Title: Equus caballus coiled-coil-helix-coiled-coil-helix domain containing 7 (CHCHD7) [ENSECAP00000008321]

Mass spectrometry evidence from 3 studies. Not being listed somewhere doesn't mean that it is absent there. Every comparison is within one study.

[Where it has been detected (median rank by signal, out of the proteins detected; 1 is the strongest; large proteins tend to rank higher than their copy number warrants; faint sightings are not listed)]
* left atrium — #1600 of 3100 (3 studies, 1300 to 2000)
* left ventricle — #2000 of 3600 (2 studies, 1500 to 2500)
* right ventricle — #2400 of 4600 (1 study)
* right atrium — #2200 of 3900 (2 studies, 1700 to 2800)